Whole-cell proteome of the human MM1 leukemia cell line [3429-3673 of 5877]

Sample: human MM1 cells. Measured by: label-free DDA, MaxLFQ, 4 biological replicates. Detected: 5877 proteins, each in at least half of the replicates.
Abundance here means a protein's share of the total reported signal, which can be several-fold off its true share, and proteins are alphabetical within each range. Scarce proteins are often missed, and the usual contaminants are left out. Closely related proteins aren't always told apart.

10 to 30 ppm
AAMDC, Mth938 domain-containing protein
ABCC1, Multidrug resistance-associated protein 1
ABHD16A, Phosphatidylserine lipase ABHD16A
ACOT8, Acyl-coenzyme A thioesterase 8
ACTR10, Actin-related protein 10
ACTR8, Actin-related protein 8
ADO, 2-aminoethanethiol dioxygenase
AGPAT5, 1-acyl-sn-glycerol-3-phosphate acyltransferase epsilon
ANAPC7, Anaphase-promoting complex subunit 7
ANKRD17, Ankyrin repeat domain-containing protein 17
APIP, Methylthioribulose-1-phosphate dehydratase
APOOL, MICOS complex subunit MIC27
ARHGEF40, Rho guanine nucleotide exchange factor 40
ARSA, Arylsulfatase A
ATP6AP1, V-type proton ATPase subunit S1
AVEN, Cell death regulator Aven
B3GAT3, Galactosylgalactosylxylosylprotein 3-beta-glucuronosyltransferase 3
BCKDHB, 2-oxoisovalerate dehydrogenase subunit beta, mitochondrial
BCL2, Apoptosis regulator Bcl-2
BCR, Breakpoint cluster region protein
BDH2, Dehydrogenase/reductase SDR family member 6
C1orf50, Uncharacterized protein C1orf50
C8orf82, UPF0598 protein C8orf82
CAPN7, Calpain-7
CARD8, Caspase recruitment domain-containing protein 8
CCDC86, Coiled-coil domain-containing protein 86
CCNK, Cyclin-K
CCZ1/CCZ1B, Vacuolar fusion protein CCZ1 homolog
CD37, Leukocyte antigen CD37
CD82, CD82 antigen
CDC27, Cell division cycle protein 27 homolog
CDK9, Cyclin-dependent kinase 9
CELF1, CUGBP Elav-like family member 1
CENPB, Major centromere autoantigen B
CHAF1B, Chromatin assembly factor 1 subunit B
CHD8, Chromodomain-helicase-DNA-binding protein 8
CHMP5, Charged multivesicular body protein 5
CHMP6, Charged multivesicular body protein 6
CKS2, Cyclin-dependent kinases regulatory subunit 2
CLCN7, H(+)/Cl(-) exchange transporter 7
CLGN, Calmegin
CMAS, N-acylneuraminate cytidylyltransferase
CMSS1, Protein CMSS1
CNOT2, CCR4-NOT transcription complex subunit 2
CNOT4, CCR4-NOT transcription complex subunit 4
COQ6, Ubiquinone biosynthesis monooxygenase COQ6, mitochondrial
CPM, Carboxypeptidase M
CPNE8, Copine-8
CSNK1D, Casein kinase I isoform delta
CSPG4, Chondroitin sulfate proteoglycan 4
CTNNA1, Catenin alpha-1
CTTNBP2NL, CTTNBP2 N-terminal-like protein
CXorf38, Uncharacterized protein CXorf38
DACH1, Dachshund homolog 1
DCAF1, DDB1- and CUL4-associated factor 1
DCTN6, Dynactin subunit 6
DDB2, DNA damage-binding protein 2
DDX28, Probable ATP-dependent RNA helicase DDX28
DDX49, Probable ATP-dependent RNA helicase DDX49
DDX55, ATP-dependent RNA helicase DDX55
DEGS1, Sphingolipid delta(4)-desaturase DES1
DERL1, Derlin-1
DMAC1, Distal membrane-arm assembly complex protein 1
DNTTIP1, Deoxynucleotidyltransferase terminal-interacting protein 1
DUSP12, Dual specificity protein phosphatase 12
EED, Polycomb protein EED
EHMT2, Histone-lysine N-methyltransferase EHMT2
EI24, Etoposide-induced protein 2.4 homolog
EMC2, ER membrane protein complex subunit 2
EMSY, BRCA2-interacting transcriptional repressor EMSY
ERAP2, Endoplasmic reticulum aminopeptidase 2
EZH2, Histone-lysine N-methyltransferase EZH2
FAM91A1, Protein FAM91A1
FASTKD2, FAST kinase domain-containing protein 2, mitochondrial
FHL3, Four and a half LIM domains protein 3
FIBP, Acidic fibroblast growth factor intracellular-binding protein
FOXRED1, FAD-dependent oxidoreductase domain-containing protein 1
FXN, Frataxin, mitochondrial
GABPB1, GA-binding protein subunit beta-1
GALT, Galactose-1-phosphate uridylyltransferase
GCA, Grancalcin
GCC2, GRIP and coiled-coil domain-containing protein 2
GDI1, Rab GDP dissociation inhibitor alpha
GGPS1, Geranylgeranyl pyrophosphate synthase
GLRX5, Glutaredoxin-related protein 5, mitochondrial
GOLGA4, Golgin subfamily A member 4
GPALPP1, GPALPP motifs-containing protein 1
GPATCH8, G patch domain-containing protein 8
GRAMD4, GRAM domain-containing protein 4
GUK1, Guanylate kinase
HACD2, Very-long-chain (3R)-3-hydroxyacyl-CoA dehydratase 2
HIKESHI, Protein Hikeshi
HPF1, Histone PARylation factor 1
HSH2D, Hematopoietic SH2 domain-containing protein
IFI16, Gamma-interferon-inducible protein 16
INSR, Insulin receptor
INTS6, Integrator complex subunit 6
INTS7, Integrator complex subunit 7
IRF3, Interferon regulatory factor 3
ISG15, Ubiquitin-like protein ISG15
ITGB7, Integrin beta-7
KCNE5, Potassium voltage-gated channel subfamily E regulatory beta subunit 5
KHNYN, Protein KHNYN
KIAA1143, Uncharacterized protein KIAA1143
KIAA2013, Uncharacterized protein KIAA2013
LIMD1, LIM domain-containing protein 1
LPCAT3, Lysophospholipid acyltransferase 5
LRRC57, Leucine-rich repeat-containing protein 57
LUC7L, Putative RNA-binding protein Luc7-like 1
MAK16, Protein MAK16 homolog
MAP3K20, Mitogen-activated protein kinase kinase kinase 20
MAP3K7, Mitogen-activated protein kinase kinase kinase 7
MAX, Protein max
MAZ, Myc-associated zinc finger protein
MBD2, Methyl-CpG-binding domain protein 2
MECR, Enoyl-[acyl-carrier-protein] reductase, mitochondrial
MED12, Mediator of RNA polymerase II transcription subunit 12
MED23, Mediator of RNA polymerase II transcription subunit 23
MFF, Mitochondrial fission factor
MITD1, MIT domain-containing protein 1
MRM3, rRNA methyltransferase 3, mitochondrial
MRPL2, Large ribosomal subunit protein uL2m
MRPL30, Large ribosomal subunit protein uL30m
MRPL4, Large ribosomal subunit protein uL4m
MRPL40, Large ribosomal subunit protein mL40
MRPL41, Large ribosomal subunit protein mL41
MRPL48, Large ribosomal subunit protein mL48
MRPS24, Small ribosomal subunit protein uS3m
MRPS26, Small ribosomal subunit protein mS26
MRPS6, Small ribosomal subunit protein bS6m
MSTO1, Protein misato homolog 1
MTCH1, Mitochondrial carrier homolog 1
MTMR6, Phosphatidylinositol-3,5-bisphosphate 3-phosphatase MTMR6
MTR, Methionine synthase
MYD88, Myeloid differentiation primary response protein MyD88
MYO1C, Unconventional myosin-Ic
NCAPG2, Condensin-2 complex subunit G2
NCBP2, Nuclear cap-binding protein subunit 2
NCKIPSD, NCK-interacting protein with SH3 domain
NCOR2, Nuclear receptor corepressor 2
NLE1, Notchless protein homolog 1
NMNAT1, Nicotinamide/nicotinic acid mononucleotide adenylyltransferase 1
NSD2, Histone-lysine N-methyltransferase NSD2
NSUN4, 5-cytosine rRNA methyltransferase NSUN4
NUB1, NEDD8 ultimate buster 1
NUDT16L1, Tudor-interacting repair regulator protein
NUF2, Kinetochore protein Nuf2
NXT2, NTF2-related export protein 2
OCIAD2, OCIA domain-containing protein 2
OPA3, Optic atrophy 3 protein
OSBPL5, Oxysterol-binding protein-related protein 5
OTUD4, OTU domain-containing protein 4
OTULIN, Ubiquitin thioesterase otulin
PAK1, Serine/threonine-protein kinase PAK 1
PANK4, 4'-phosphopantetheine phosphatase
PDPR, Pyruvate dehydrogenase phosphatase regulatory subunit, mitochondrial
PIH1D1, PIH1 domain-containing protein 1
PIK3AP1, Phosphoinositide 3-kinase adapter protein 1
PITPNA, Phosphatidylinositol transfer protein alpha isoform
PLEKHF2, Pleckstrin homology domain-containing family F member 2
PLP2, Proteolipid protein 2
POM121, Nuclear envelope pore membrane protein POM 121
PPFIA1, Liprin-alpha-1
PPP2R5C, Serine/threonine-protein phosphatase 2A 56 kDa regulatory subunit gamma isoform
PRKCI, Protein kinase C iota type
PRPF39, Pre-mRNA-processing factor 39
PTGR3, Prostaglandin reductase 3
PTPRJ, Receptor-type tyrosine-protein phosphatase eta
PTRH2, Peptidyl-tRNA hydrolase 2, mitochondrial
PYCR3, Pyrroline-5-carboxylate reductase 3
RAB4A, Ras-related protein Rab-4A
RAB8B, Ras-related protein Rab-8B
RACGAP1, Rac GTPase-activating protein 1
RALB, Ras-related protein Ral-B
RBM7, RNA-binding protein 7
RCN2, Reticulocalbin-2
REPIN1, DNA-binding protein REPIN1
RHOT1, Mitochondrial Rho GTPase 1
RIDA, 2-iminobutanoate/2-iminopropanoate deaminase
RING1, E3 ubiquitin-protein ligase RING1
RIOX1, Ribosomal oxygenase 1
RIPK1, Receptor-interacting serine/threonine-protein kinase 1
RNF113A, E3 ubiquitin-protein ligase RNF113A
RNF123, E3 ubiquitin-protein ligase RNF123
RNF181, E3 ubiquitin-protein ligase RNF181
RNF2, E3 ubiquitin-protein ligase RING2
RNGTT, mRNA-capping enzyme
RTN2, Reticulon-2
RUFY3, Protein RUFY3
RUNX1, Runt-related transcription factor 1
SAAL1, Protein SAAL1
SAMD9, Sterile alpha motif domain-containing protein 9
SCAF1, Splicing factor, arginine/serine-rich 19
SCAMP4, Secretory carrier-associated membrane protein 4
SCO2, Protein SCO2 homolog, mitochondrial
SCRN3, Secernin-3
SDF2, Stromal cell-derived factor 2
SIRT2, NAD-dependent protein deacetylase sirtuin-2
SKAP2, Src kinase-associated phosphoprotein 2
SLC17A5, Sialin
SLC25A20, Mitochondrial carnitine/acylcarnitine carrier protein
SLC35B2, Adenosine 3'-phospho 5'-phosphosulfate transporter 1
SLC39A7, Zinc transporter SLC39A7
SLMAP, Sarcolemmal membrane-associated protein
SMG1, Serine/threonine-protein kinase SMG1
SNUPN, Snurportin-1
SNX17, Sorting nexin-17
SOAT1, Sterol O-acyltransferase 1
SP1, Transcription factor Sp1
SPAG7, Sperm-associated antigen 7
SPC25, Kinetochore protein Spc25
SPTLC2, Serine palmitoyltransferase 2
SUGP1, SURP and G-patch domain-containing protein 1
TBC1D22A, TBC1 domain family member 22A
TBC1D23, TBC1 domain family member 23
TLE3, Transducin-like enhancer protein 3
TNS3, Tensin-3
TOR1A, Torsin-1A
TRAFD1, TRAF-type zinc finger domain-containing protein 1
TRIP13, Pachytene checkpoint protein 2 homolog
TRMT5, tRNA (guanine(37)-N(1))-methyltransferase
TTC27, Tetratricopeptide repeat protein 27
TTC39C, Tetratricopeptide repeat protein 39C
TUT7, Terminal uridylyltransferase 7
UBE2C, Ubiquitin-conjugating enzyme E2 C
UBE2S, Ubiquitin-conjugating enzyme E2 S
UBL4A, Ubiquitin-like protein 4A
UNK, RING finger protein unkempt homolog
URM1, Ubiquitin-related modifier 1
USP25, Ubiquitin carboxyl-terminal hydrolase 25
UTP25, U3 small nucleolar RNA-associated protein 25 homolog
VPS28, Vacuolar protein sorting-associated protein 28 homolog
VPS51, Vacuolar protein sorting-associated protein 51 homolog
VPS8, Vacuolar protein sorting-associated protein 8 homolog
WDR46, WD repeat-containing protein 46
WDR76, WD repeat-containing protein 76
WRNIP1, ATPase WRNIP1
XRCC4, DNA repair protein XRCC4
XRN1, 5'-3' exoribonuclease 1
ZFAND1, AN1-type zinc finger protein 1
ZFP36L2, mRNA decay activator protein ZFP36L2
ZGPAT, Zinc finger CCCH-type with G patch domain-containing protein
ZMAT2, Zinc finger matrin-type protein 2
ZNF451, E3 SUMO-protein ligase ZNF451
ZNF787, Zinc finger protein 787